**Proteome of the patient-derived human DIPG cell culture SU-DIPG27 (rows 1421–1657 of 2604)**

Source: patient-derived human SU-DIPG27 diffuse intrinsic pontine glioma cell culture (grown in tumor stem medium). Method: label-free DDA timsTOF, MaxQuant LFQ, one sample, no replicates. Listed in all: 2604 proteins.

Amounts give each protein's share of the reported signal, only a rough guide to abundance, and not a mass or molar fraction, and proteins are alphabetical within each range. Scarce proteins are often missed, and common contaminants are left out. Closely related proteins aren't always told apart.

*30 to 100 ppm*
  Protein AATF (AATF)
  Adenosine kinase (ADK)
  Proteasomal ubiquitin receptor ADRM1 (ADRM1)
  CD166 antigen (ALCAM)
  Anaphase-promoting complex subunit 7 (ANAPC7)
  Apolipoprotein E (APOE)
  Adenine phosphoribosyltransferase (APRT)
  RNA helicase aquarius (AQR)
  ADP-ribosylation factor 4 (ARF4)
  Rho guanine nucleotide exchange factor 2 (ARHGEF2)
  ADP-ribosylation factor-like protein 1 (ARL1)
  Armadillo repeat-containing protein 6 (ARMC6)
  Acid ceramidase (ASAH1)
  Isoaspartyl peptidase/L-asparaginase (ASRGL1)
  Ubiquitin-like-conjugating enzyme ATG3 (ATG3)
  Sodium/potassium-transporting ATPase subunit alpha-2 (ATP1A2)
  V-type proton ATPase subunit E 1 (ATP6V1E1)
  V-type proton ATPase subunit G 2 (ATP6V1G2)
  Lipid droplet-regulating VLDL assembly factor AUP1 (AUP1)
  Tyrosine-protein kinase BAZ1B (BAZ1B)
  Branched-chain-amino-acid aminotransferase, mitochondrial (BCAT2)
  BRO1 domain-containing protein BROX (BROX)
  Complement component 1 Q subcomponent-binding protein, mitochondrial (C1QBP)
  Adenylyl cyclase-associated protein 2 (CAP2)
  F-actin-capping protein subunit alpha-2 (CAPZA2)
  Cell division cycle and apoptosis regulator protein 1 (CCAR1)
  CD2 antigen cytoplasmic tail-binding protein 2 (CD2BP2)
  Cell division control protein 42 homolog (CDC42)
  MICOS complex subunit MIC19 (CHCHD3)
  Cysteine and histidine-rich domain-containing protein 1 (CHORDC1)
  Cyclin-dependent kinases regulatory subunit 2 (CKS2)
  Putative lipid scramblase CLPTM1 (CLPTM1)
  Lipid scramblase CLPTM1L (CLPTM1L)
  Clathrin light chain A (CLTA)
  Protein CMSS1 (CMSS1)
  Collagen alpha-2(I) chain (COL1A2)
  Coatomer subunit zeta-1 (COPZ1)
  Cleavage and polyadenylation specificity factor subunit 3 (CPSF3)
  Crooked neck-like protein 1 (CRNKL1)
  Cartilage-associated protein (CRTAP)
  Cold shock domain-containing protein E1 (CSDE1)
  Cysteine and glycine-rich protein 2 (CSRP2)
  Cystatin-B (CSTB)
  Src substrate cortactin (CTTN)
  Cytochrome b5 (CYB5A)
  Drebrin-like protein (DBNL)
  Dephospho-CoA kinase domain-containing protein (DCAKD)
  Dynactin subunit 1 (DCTN1)
  dCTP pyrophosphatase 1 (DCTPP1)
  Probable ATP-dependent RNA helicase DDX20 (DDX20)
  ATP-dependent RNA helicase DDX24 (DDX24)
  Probable ATP-dependent RNA helicase DDX27 (DDX27)
  Probable ATP-dependent RNA helicase DDX47 (DDX47)
  Protein diaphanous homolog 1 (DIAPH1)
  Dimethyladenosine transferase (DIMT1)
  DnaJ homolog subfamily C member 7 (DNAJC7)
  DnaJ homolog subfamily C member 8 (DNAJC8)
  Thymidylate kinase (DTYMK)
  Proteasome adapter and scaffold protein ECM29 (ECPAS)
  EGF-like repeat and discoidin I-like domain-containing protein 3 (EDIL3)
  Translation initiation factor eIF2B subunit delta (EIF2B4)
  Eukaryotic translation initiation factor 3 subunit C (EIF3C/EIF3CL)
  Eukaryotic initiation factor 4A-II (EIF4A2)
  Eukaryotic translation initiation factor 4 gamma 1 (EIF4G1)
  Elongin-B (ELOB)
  Endoplasmic reticulum membrane protein complex subunit 7 (EMC7)
  E1A-binding protein p400 (EP400)
  Endoplasmic reticulum resident protein 44 (ERP44)
  FAS-associated factor 2 (FAF2)
  Protein FAM50A (FAM50A)
  Phenylalanine--tRNA ligase alpha subunit (FARSA)
  Peptidyl-prolyl cis-trans isomerase FKBP9 (FKBP9)
  Flotillin-2 (FLOT2)
  Lysosomal alpha-glucosidase (GAA)
  Large ribosomal subunit protein mL64 (GADD45GIP1)
  Cyclin-G-associated kinase (GAK)
  GTPase-activating protein and VPS9 domain-containing protein 1 (GAPVD1)
  Transcriptional repressor p66-alpha (GATAD2A)
  Glutamine amidotransferase-like class 1 domain-containing protein 3, mitochondrial (GATD3)
  Lysosomal acid glucosylceramidase (GBA1)
  Glycine cleavage system H protein, mitochondrial (GCSH)
  Beta-galactosidase (GLB1)
  Cytokine-like nuclear factor N-PAC (GLYR1)
  Guanine nucleotide-binding protein G(i) subunit alpha-3 (GNAI3)
  Aspartate aminotransferase, cytoplasmic (GOT1)
  G patch domain-containing protein 8 (GPATCH8)
  Glycerol-3-phosphate dehydrogenase 1-like protein (GPD1L)
  Glutathione reductase, mitochondrial (GSR)
  Glutathione S-transferase A4 (GSTA4)
  Histidine--tRNA ligase, cytoplasmic (HARS1)
  Histone deacetylase 1 (HDAC1)
  Hepatocyte growth factor-regulated tyrosine kinase substrate (HGS)
  Integrin-linked kinase-associated serine/threonine phosphatase 2C (ILKAP)
  Alpha-internexin (INA)
  Importin-8 (IPO8)
  Inositol-3-phosphate synthase 1 (ISYNA1)
  Integrin beta-1 (ITGB1)
  Inosine triphosphate pyrophosphatase (ITPA)
  Protein IWS1 homolog (IWS1)
  Alpha-ketoglutarate dehydrogenase component 4 (KGD4)
  Kinesin heavy chain isoform 5C (KIF5C)
  Galectin-3-binding protein (LGALS3BP)
  Lipase maturation factor 2 (LMF2)
  Luc7-like protein 3 (LUC7L3)
  Mesencephalic astrocyte-derived neurotrophic factor (MANF)
  Microtubule-associated protein 1 light chain 3 beta (MAP1LC3B/MAP1LC3B2)
  MAP7 domain-containing protein 1 (MAP7D1)
  Mitochondrial dynamics protein MIEF1 (MIEF1)
  Malectin (MLEC)
  MOB kinase activator 1A (MOB1A)
  Large ribosomal subunit protein mL48 (MRPL48)
  Large ribosomal subunit protein bL9m (MRPL9)
  Large ribosomal subunit protein mL66 (MRPS18A)
  Small ribosomal subunit protein mS23 (MRPS23)
  Small ribosomal subunit protein mS31 (MRPS31)
  Small ribosomal subunit protein mS35 (MRPS35)
  Small ribosomal subunit protein uS5m (MRPS5)
  Small ribosomal subunit protein uS7m (MRPS7)
  Microtubule cross-linking factor 3 (MTCL3)
  N-alpha-acetyltransferase 15, NatA auxiliary subunit (NAA15)
  NEDD8-activating enzyme E1 regulatory subunit (NAE1)
  NADH dehydrogenase [ubiquinone] 1 alpha subcomplex subunit 1 (NDUFA1)
  NADH dehydrogenase [ubiquinone] 1 alpha subcomplex subunit 12 (NDUFA12)
  NADH dehydrogenase [ubiquinone] 1 beta subcomplex subunit 8, mitochondrial (NDUFB8)
  NADH dehydrogenase [ubiquinone] iron-sulfur protein 4, mitochondrial (NDUFS4)
  Negative elongation factor A (NELFA)
  Neudesin (NENF)
  Nuclear factor NF-kappa-B p105 subunit (NFKB1)
  Neurolysin, mitochondrial (NLN)
  Nucleolar protein 10 (NOL10)
  Ribosome biogenesis protein NOP53 (NOP53)
  Nuclear protein localization protein 4 homolog (NPLOC4)
  Cancer-related nucleoside-triphosphatase (NTPCR)
  Nuclear ubiquitous casein and cyclin-dependent kinase substrate 1 (NUCKS1)
  Nucleolar and spindle-associated protein 1 (NUSAP1)
  Nuclear transport factor 2 (NUTF2)
  Nuclear RNA export factor 1 (NXF1)
  OCIA domain-containing protein 2 (OCIAD2)
  Opioid growth factor receptor (OGFR)
  Oxysterol-binding protein 1 (OSBP)
  Lymphokine-activated killer T-cell-originated protein kinase (PBK)
  28 kDa heat- and acid-stable phosphoprotein (PDAP1)
  Prefoldin subunit 1 (PFDN1)
  Phosphopentomutase (PGM2)
  PHD finger protein 14 (PHF14)
  Phosphatidylinositol 5-phosphate 4-kinase type-2 alpha (PIP4K2A)
  Mitochondrial-processing peptidase subunit alpha (PMPCA)
  Polyribonucleotide nucleotidyltransferase 1, mitochondrial (PNPT1)
  Protein O-glucosyltransferase 3 (POGLUT3)
  DNA-directed RNA polymerase II subunit RPB1 (POLR2A)
  Amidophosphoribosyltransferase (PPAT)
  Peptidyl-prolyl cis-trans isomerase G (PPIG)
  Protein phosphatase 1A (PPM1A)
  Proline-rich protein PRCC (PRCC)
  5'-AMP-activated protein kinase catalytic subunit alpha-1 (PRKAA1)
  U4/U6 small nuclear ribonucleoprotein Prp3 (PRPF3)
  Protein PRRC1 (PRRC1)
  Proteasome subunit alpha type-4 (PSMA4)
  Proteasome subunit beta type-6 (PSMB6)
  26S proteasome non-ATPase regulatory subunit 13 (PSMD13)
  26S proteasome non-ATPase regulatory subunit 14 (PSMD14)
  Phosphoserine phosphatase (PSPH)
  Phosphatidylserine synthase 1 (PTDSS1)
  Peptidyl-tRNA hydrolase 2, mitochondrial (PTRH2)
  Pumilio homolog 1 (PUM1)
  Pseudouridylate synthase 7 homolog (PUS7)
  Transcriptional regulator QRICH1 (QRICH1)
  Ras-related protein Rab-5A (RAB5A)
  E3 SUMO-protein ligase RanBP2 (RANBP2)
  RNA-binding protein 15 (RBM15)
  Putative RNA-binding protein 15B (RBM15B)
  Splicing factor 45 (RBM17)
  Probable RNA-binding protein 19 (RBM19)
  RNA-binding protein 34 (RBM34)
  Retinol dehydrogenase 14 (RDH14)
  Mitochondrial Rho GTPase 1 (RHOT1)
  Ribonucleoside-diphosphate reductase subunit M2 (RRM2)
  RRP12-like protein (RRP12)
  Arginine/serine-rich coiled-coil protein 2 (RSRC2)
  Retrotransposon Gag-like protein 8C (RTL8C/RTL8B)
  Histone deacetylase complex subunit SAP130 (SAP130)
  Small COPII coat GTPase SAR1A (SAR1A)
  U4/U6.U5 tri-snRNP-associated protein 1 (SART1)
  Sec1 family domain-containing protein 1 (SCFD1)
  Protein transport protein Sec61 subunit alpha isoform 1 (SEC61A1)
  Ethanolaminephosphotransferase 1 (SELENOI)
  Sentrin-specific protease 3 (SENP3)
  Selenide, water dikinase 1 (SEPHS1)
  Serpin B6 (SERPINB6)
  Solute carrier family 2, facilitated glucose transporter member 1 (SLC2A1)
  SWI/SNF-related matrix-associated actin-dependent regulator of chromatin subfamily A containing DEAD/H box 1 (SMARCAD1)
  Structural maintenance of chromosomes flexible hinge domain-containing protein 1 (SMCHD1)
  SNW domain-containing protein 1 (SNW1)
  Sorting nexin-2 (SNX2)
  Protein spinster homolog 1 (SPNS1)
  Squalene monooxygenase (SQLE)
  Microtubule nucleation factor SSNA1 (SSNA1)
  Protein SGT1 homolog (SUGT1)
  Transcription elongation factor SPT5 (SUPT5H)
  Transcription elongation factor SPT6 (SUPT6H)
  Tapasin (TAPBP)
  Tudor and KH domain-containing protein (TDRKH)
  Protein TFG (TFG)
  TIP41-like protein (TIPRL)
  Transmembrane 9 superfamily member 3 (TM9SF3)
  Transmembrane emp24 domain-containing protein 2 (TMED2)
  Transmembrane emp24 domain-containing protein 4 (TMED4)
  Transmembrane emp24 domain-containing protein 7 (TMED7)
  Transmembrane protein 205 (TMEM205)
  Thioredoxin-related transmembrane protein 2 (TMX2)
  Target of Myb1 membrane trafficking protein (TOM1)
  Mitochondrial import receptor subunit TOM22 homolog (TOMM22)
  Torsin-1A-interacting protein 1 (TOR1AIP1)
  Cellular tumor antigen p53 (TP53)
  Tripeptidyl-peptidase 1 (TPP1)
  Tripeptidyl-peptidase 2 (TPP2)
  Translationally-controlled tumor protein (TPT1)
  Pre-rRNA-processing protein TSR1 homolog (TSR1)
  Thiosulfate sulfurtransferase (TST)
  Tetratricopeptide repeat protein 9C (TTC9C)
  Protein tweety homolog 1 (TTYH1)
  Tubulin alpha-1C chain (TUBA1C)
  UDP-N-acetylhexosamine pyrophosphorylase (UAP1)
  Ubiquitin-conjugating enzyme E2 K (UBE2K)
  Ubiquitin domain-containing protein UBFD1 (UBFD1)
  Ubiquitin carboxyl-terminal hydrolase 15 (USP15)
  Ubiquitin carboxyl-terminal hydrolase 39 (USP39)
  U3 small nucleolar RNA-associated protein 18 homolog (UTP18)
  Vacuolar protein-sorting-associated protein 25 (VPS25)
  Vacuolar protein sorting-associated protein VTA1 homolog (VTA1)
  WD repeat-containing protein 5 (WDR5)
  WD repeat-containing protein 82 (WDR82)
  Tyrosine--tRNA ligase, mitochondrial (YARS2)
  YTH domain-containing family protein 2 (YTHDF2)
  Zinc finger CCCH domain-containing protein 14 (ZC3H14)
  Zinc finger protein 24 (ZNF24)
  Zinc finger protein 462 (ZNF462)